## Rpl13a (Large ribosomal subunit protein uL13) in Rattus norvegicus

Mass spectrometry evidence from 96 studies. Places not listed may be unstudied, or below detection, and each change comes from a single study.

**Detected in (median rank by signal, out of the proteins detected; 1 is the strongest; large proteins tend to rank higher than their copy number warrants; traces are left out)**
heart primordium; rank 53 of 7200 (1 study)
primitive heart tube; rank 76 of 7100 (1 study)
Sertoli cells; rank 120 of 4400 (1 study)
submandibular gland; rank 140 of 4700 (1 study)
spermatids; rank 150 of 4200 (1 study)
spermatocytes; rank 150 of 4300 (1 study)
INS-1 832/13 cells; rank 140 of 3200 (1 study)
bone marrow mesenchymal stromal cells; rank 250 of 7300 (1 study)
INS-1E cells; rank 240 of 6300 (2 studies, 230 to 240)
INS-1 cells; rank 240 of 5000 (1 study)
lung; rank 270 of 5100 (3 studies, 260 to 290)
spleen; rank 240 of 2600 (1 study)
RCS cells; rank 280 of 3400 (1 study)
glomerulus; rank 420 of 6200 (1 study)
skeletal muscle; rank 280 of 2600 (2 studies, 270 to 280)
kidney tubules; rank 430 of 5900 (1 study)
testis; rank 310 of 3000 (4 studies, 220 to 510)
NR8383 cells; rank 370 of 3700 (2 studies, 200 to 530)
cultured neuronal cells; rank 500 of 6300 (1 study)
thymus; rank 400 of 3800 (1 study)
C6 cells; rank 270 of 1300 (1 study)
atrial cardiomyocytes; rank 480 of 4400 (1 study)
oligodendrocyte precursor cells; rank 440 of 3400 (1 study)
PC12 cells; rank 470 of 3600 (3 studies, 270 to 480)
primary hepatocytes; rank 380 of 2200 (1 study)
periodontal ligament; rank 200 of 600 (1 study)
liver; rank 480 of 3300 (13 studies, middle half 390 to 830)
astrocytes; rank 540 of 3700 (1 study)
kidney; rank 500 of 2900 (5 studies, 300 to 640)
tendon; rank 140 of 220 (1 study)
biotube graft; rank 390 of 1600 (1 study)
neurointermediate lobe of pituitary; rank 850 of 7400 (2 studies, 530 to 1200)
medial prefrontal cortex; rank 680 of 4500 (1 study)
left ventricle; rank 760 of 5400 (1 study)
cardiomyocytes; rank 620 of 3500 (4 studies, 250 to 660)
trigeminal ganglion; rank 740 of 4800 (1 study)
cardiac fibroblasts; rank 570 of 2800 (1 study)
heart; rank 710 of 4200 (9 studies, middle half 620 to 1100)
cerebral cortex; rank 690 of 3900 (1 study)
cardiomyocyte-neuron co-culture; rank 600 of 2500 (1 study)
right ventricle; rank 880 of 5300 (1 study)
right atrium; rank 970 of 5700 (1 study)
medial amygdala; rank 920 of 4500 (1 study)
left atrium; rank 1000 of 5600 (1 study)
blood; rank 520 of 1400 (1 study)
prostate; rank 880 of 3900 (1 study)
ovary; rank 700 of 2400 (1 study)
heart left ventricle; rank 860 of 3300 (4 studies, 420 to 1000)
hippocampus; rank 990 of 4400 (9 studies, middle half 940 to 1600)
muscle; rank 590 of 1400 (1 study)
R28 cells; rank 1000 of 4200 (1 study)
heart ventricle; rank 770 of 2100 (1 study)
cortical neurons; rank 980 of 3300 (2 studies, 980 to 990)
brain; rank 1000 of 2800 (7 studies, 490 to 2000)
nucleus accumbens; rank 1500 of 5900 (2 studies, 1100 to 2000)
lateral septum; rank 1300 of 3800 (1 study)
colon; rank 930 of 1800 (1 study)
frontal cortex; rank 1700 of 5800 (2 studies, 1400 to 2000)
ependymal cells; rank 780 of 1100 (1 study)
spinal cord; rank 1700 of 5500 (4 studies, 670 to 4500)
neocortex; rank 1700 of 3300 (1 study)

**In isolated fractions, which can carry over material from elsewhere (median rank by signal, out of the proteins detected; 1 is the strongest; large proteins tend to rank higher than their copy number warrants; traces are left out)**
liver, microsomes; rank 9 of 5400 (1 study)
INS-1E cells, nucleus; rank 160 of 9300 (1 study)
INS-1E cells, membranes; rank 170 of 9300 (1 study)
spermatids, manchette; rank 140 of 1700 (1 study)
INS-1E cells, cytoplasm; rank 500 of 6800 (1 study)
brain, synaptic vesicles; rank 340 of 3200 (1 study)
L6 myoblasts, membranes; rank 1500 of 6200 (1 study)
frontal cortex, synaptosomes; rank 1800 of 6700 (1 study)

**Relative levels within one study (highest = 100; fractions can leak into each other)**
liver 100, skeletal muscle 68, testis 63, spleen 61, down to heart 28
liver 100, testis 75, kidney 59, brain 40
fractions of INS-1E cells: nucleus 100, membranes 58, whole 40, cytoplasm 26

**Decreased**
3 days of differentiation vs undifferentiated myoblasts — membrane-enriched fraction of rat L6 myoblast cell line differentiated into myotubes — 1.3× (n=3)
7-day myotubes vs undifferentiated myoblasts — membrane-enriched fraction of rat L6 myoblast cell line differentiated into myotubes — 1.4× (n=3)

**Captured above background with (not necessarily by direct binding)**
PDE3A1-mCherry pull-down vs mCherry alone — RFP-Trap pull-downs from neonatal rat ventricular myocytes — 2.7× (n=3)

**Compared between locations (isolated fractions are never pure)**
brain vs liver — Rattus norvegicus — 2.4× lower (n=3)
cytoplasm vs total lysate — Rattus norvegicus INS-1E cells — 2× lower (n=3)
nucleus vs total lysate — Rattus norvegicus INS-1E cells — 2.4× higher (n=3)
kidney vs liver — Rattus norvegicus — 1.8× lower (n=3)
left atrium vs left ventricle — heart tissue of rats — 1.7× lower (n=3)
liver vs brain — Rattus norvegicus — 2.5× higher (n=8, technical repeats)
lung vs kidney — Rattus norvegicus — 1.5× lower (n=4)
skeletal muscle vs liver, both fresh frozen — Rattus norvegicus — 2.6× lower (n=4)
skeletal muscle vs heart — Rattus norvegicus — 2.9× higher (n=8, technical repeats)
testis vs liver, both fresh frozen — Rattus norvegicus — 1.8× lower (n=4)